Chorismate synthase (aroC) in Escherichia coli

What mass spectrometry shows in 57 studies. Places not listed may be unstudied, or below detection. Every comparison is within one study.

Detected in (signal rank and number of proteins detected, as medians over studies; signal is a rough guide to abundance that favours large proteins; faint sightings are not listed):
cultured cells (Escherichia coli with Piromyces finnis) | #510 of 1600 (1 study)
cultured cells | #770 of 1900 (48 studies, middle half 630 to 1000)
biofilm | #810 of 2100 (2 studies, 710 to 920)
cultured cells (Escherichia coli with Escherichia virus T7) | #1000 of 2700 (1 study)
cultured cells (Escherichia coli with Escherichia phage hildybeyeler) | #1100 of 2400 (1 study)
SNU-C5 cells (Homo sapiens with Escherichia coli) | #6200 of 9100 (1 study)

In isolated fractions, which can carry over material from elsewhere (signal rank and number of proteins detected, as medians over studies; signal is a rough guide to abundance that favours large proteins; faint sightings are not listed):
cultured cells, soluble high molecular weight fraction | #350 of 1800 (1 study)
cultured cells, soluble fraction | #400 of 2100 (1 study)
culture medium (Escherichia phage lambda with Escherichia coli) | #440 of 1500 (1 study)
cultured cells, insoluble fraction | #550 of 2200 (1 study)

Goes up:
evolved K4Me2 vs K4e parental strain, during mevalonate production, in engineered formatotrophic Escherichia coli K4 strains carrying the mevalonate pathway plasmid: 1.6x (n=4)
EPEC-0 infection (2 h) vs uninfected, in human SNU-C5 colorectal cancer cells: 10x (n=2)
EPEC-1 infection (2 h) vs uninfected, in human SNU-C5 colorectal cancer cells: 51x (n=2)
EPEC-2 infection (2 h) vs uninfected, in human SNU-C5 colorectal cancer cells: 41x (n=2)
EPEC-1 TirAA infection (2 h) vs uninfected, in human SNU-C5 colorectal cancer cells: 58x (n=2)

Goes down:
90 min outgrowth vs stationary phase (0 min), in Escherichia coli K-12 cells growing in LB: 8.6x (n=2)
reduced CM-AMP1 (sub-lethal) vs untreated, in Escherichia coli K-12 cultures: 1.5x (n=5)
nitroxoline-resistant mutant M7 vs wild type, in Escherichia coli ATCC 25922 grown to early stationary phase in Mueller-Hinton broth: 1.9x (n=4)
glucose plus casamino acids vs glucose only, wild type, in Escherichia coli BW25113 cells grown in M9 minimal medium: 1.6x (n=3)
glucose plus casamino acids vs glucose only, argR deletion, in Escherichia coli BW25113 cells grown in M9 minimal medium: 1.6x (n=3)
tolC ybjP double deletion vs wild type, exponential phase, in Escherichia coli BW25113 cells grown in Mueller Hinton broth, exponential phase: 1.9x (n=3)
tolC ybjP double deletion vs wild type, stationary phase, in Escherichia coli BW25113 cells grown in Mueller Hinton broth, stationary phase: 1.8x (n=3)